Mus musculus Uqcc5 (Ubiquinol-cytochrome c reductase complex assembly factor 5) [Q8C1Q6]

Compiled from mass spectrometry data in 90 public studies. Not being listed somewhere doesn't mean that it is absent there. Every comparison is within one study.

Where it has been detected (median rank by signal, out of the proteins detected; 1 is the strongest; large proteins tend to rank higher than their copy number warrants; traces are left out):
hematopoietic progenitor cells	rank 1300 of 6600 (1 study)
cardiomyocytes	rank 1600 of 5500 (1 study)
BV-2 cells	rank 2200 of 8100 (1 study)
spinal cord stem cell cultures	rank 2600 of 7700 (1 study)
immortalized bone marrow-derived macrophages	rank 2600 of 6300 (1 study)
left ventricle	rank 2400 of 4800 (3 studies, 1400 to 3200)
right ventricle	rank 2400 of 4800 (2 studies, 1400 to 3400)
kidney tubules	rank 2700 of 6100 (2 studies, 2600 to 2800)
heart	rank 2500 of 4900 (12 studies, middle half 2000 to 3100)
tibialis anterior muscle	rank 1900 of 3000 (1 study)
J774A.1 cells	rank 2800 of 5900 (1 study)
brown adipose tissue	rank 2700 of 5300 (7 studies, 2100 to 3700)
heart infarct border zone	rank 2000 of 2900 (1 study)
skeletal muscle	rank 2600 of 4600 (3 studies, 2200 to 3500)
soleus muscle	rank 2700 of 4900 (4 studies, 2600 to 3200)
leukemia stem cells	rank 3000 of 6100 (2 studies, 2200 to 3800)
heart left ventricle	rank 2700 of 4600 (2 studies, 2300 to 3100)
embryonic stem cells	rank 3300 of 6800 (3 studies, 2800 to 5000)
bone marrow inflammatory monocytes	rank 3600 of 6700 (1 study)
kidney	rank 3700 of 7000 (8 studies, middle half 3200 to 4900)
RAW264.7 cells	rank 3600 of 6200 (1 study)
spleen	rank 4300 of 8300 (2 studies, 4000 to 4500)
cultured microglia	rank 4000 of 7000 (1 study)
CD4+ T cells	rank 3900 of 6600 (2 studies, 3100 to 4600)
cardiac outflow tract	rank 3800 of 6200 (1 study)
primary neurons	rank 4800 of 9200 (1 study)
CD8+ T cells	rank 4200 of 6800 (4 studies, 4000 to 4600)
liver	rank 4200 of 6500 (13 studies, middle half 3500 to 4500)
T cells	rank 4200 of 6100 (1 study)
spinal cord macrophages	rank 5000 of 8400 (1 study)
pluripotent stem cells	rank 4700 of 7000 (1 study)
blood progenitor cells	rank 5100 of 8300 (1 study)
thymus	rank 5200 of 8000 (1 study)
hepatoma cells	rank 5400 of 8600 (1 study)
subcutaneous adipose tissue	rank 5500 of 8700 (1 study)
visceral adipose tissue	rank 5700 of 8700 (1 study)

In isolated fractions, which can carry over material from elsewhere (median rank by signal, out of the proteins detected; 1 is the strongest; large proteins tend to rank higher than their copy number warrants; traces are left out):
heart, mitochondria	rank 410 of 2200 (2 studies, 320 to 500)
brown adipose tissue, mitochondria	rank 440 of 1500 (1 study)
GT1-7 cells, light organelle pellet	rank 900 of 3500 (1 study)

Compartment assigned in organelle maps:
mitochondrion	liver

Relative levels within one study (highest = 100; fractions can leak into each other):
BV-2 cells 100, cultured microglia 23, microglia 21

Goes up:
activated vs naive — primary B cells from mouse lymph nodes — 5.7x (n=3)
LPS and IL-4 (24 h) vs naive — CD19+ B cells sorted from lymph nodes of adult C57BL/6 mice — 2.4x (n=3)
anti-CD40 + IL-4 (40 h) vs naive — B cells purified from lymph nodes of adult C57BL/6 mice — 3x (n=3)
anti-IgM (40 h) vs naive — B cells purified from lymph nodes of adult C57BL/6 mice — 2.4x (n=3)
anti-IgM + anti-CD40 (40 h) vs naive — B cells purified from lymph nodes of adult C57BL/6 mice — 2.4x (n=3)
anti-IgM + anti-CD40 + IL-4 (40 h) vs naive — B cells purified from lymph nodes of adult C57BL/6 mice — 2.6x (n=3)
anti-IgM + IL-4 (40 h) vs naive — B cells purified from lymph nodes of adult C57BL/6 mice — 3x (n=3)
voluntary wheel running vs sedentary, female mice at ZT4 — biceps femoris muscle of young mice — 2x (n=3)
CD3/CD28 activation for 24 h vs non-stimulated, empty vector — primary CD4+ T cells from mice transduced with an empty vector — 1.5x (n=4)
CD3/CD28 activation for 48 h vs non-stimulated, empty vector — primary CD4+ T cells from mice transduced with an empty vector — 1.7x (n=4)
CD3/CD28 stimulation for 48 h vs not stimulated, Foxk1 knockout — CD8+ T cells from wild-type mice — 1.8x (n=4)
wild-type C. rodentium-attached cells (6 dpi) vs uninfected — EpCAM+ colonic epithelial cells sorted from distal colon of C57BL/6 mice — 1.5x (n=3)
CRM12 C. rodentium-attached cells (6 dpi) vs uninfected — EpCAM+ colonic epithelial cells sorted from distal colon of C57BL/6 mice — 1.5x (n=3)
CYLD-deficient vs wild-type, day 4 of reprogramming — mouse embryonic fibroblasts and early iPSC colonies during reprogramming with Yamanaka factors — 1.6x (n=3)
48 h of epiblast-like cell induction vs untreated — mouse embryonic stem cells (E14TG2a) differentiated towards epiblast-like cells — 1.8x (n=4)
72 h of epiblast-like cell induction vs untreated — mouse embryonic stem cells (E14TG2a) differentiated towards epiblast-like cells — 1.8x (n=4)
Ssbp1 knockout vs control — ultrapure mitochondria isolated from hearts of 17-week-old mice — 1.4x (n=5)
Polrmt knockout vs control — Percoll-purified mitochondria from hearts of mice — 1.9x (n=9)
Tfam knockout vs control — Percoll-purified mitochondria from hearts of mice — 2.1x (n=2)
Mterf4 knockout vs control — Percoll-purified mitochondria from hearts of mice — 1.8x (n=4)
IMT vs vehicle, both on a chow diet — liver tissue of adult male C57BL/6N mice on a chow diet — 2.1x (n=3)
IMT vs vehicle, both on a high-fat diet — liver tissue of adult male C57BL/6N mice on a high-fat diet — 2.6x (n=3)
IMT vs vehicle, both on a high-fat diet — ultrapure mitochondria isolated from liver of adult male C57BL/6N mice on a high-fat diet — 2x (n=3)
liver-specific Lonp1 knockout vs wild type — liver of mice — 2.7x (n=3)
cold (5 °C) vs thermoneutral (30 °C), 3 weeks — subcutaneous white adipose tissue of male C57BL/6J mice — 3.2x (n=5)

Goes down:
C. rodentium-attached vs non-attached cells, CRM12 infection at 6 dpi — EpCAM+ colonic epithelial cells sorted from distal colon of C57BL/6 mice — 1.5x (n=3)
LPS (24 h) vs untreated, in MARCKS knockout cells — immortalized mouse macrophages with CRISPR MARCKS knockout — 2.1x (n=3)
unilateral ureteral obstruction vs sham operation — kidney of adult mice — quantified only in Sham (n=5)
high-fat diet, L-NAME and chronic hypoxia vs standard chow diet — left ventricle of adult mice — 2.3x (n=5)
hepatocyte-specific Atg7 knockout vs control — cytoplasmic fraction of livers from 3-month-old C57BL/6 mice — 2.8x
C26 tumour-bearing cachexia vs PBS control, both vehicle-treated — liver of adult male CD2F1 mice — 2.1x (n=4)
Psmb7 knockout vs ROSA control knockout, both stimulated with LPS — RAW264.7-Dox-Cas9 mouse macrophage cells with Cas9 induced by doxycycline — 1.6x (n=3)
Pkp2 conditional knockout vs control — right ventricle of mice — 1.8x (n=5)
4 weeks vs 1 week of age — spleen of C57BL/6J mice — 1.7x (n=10)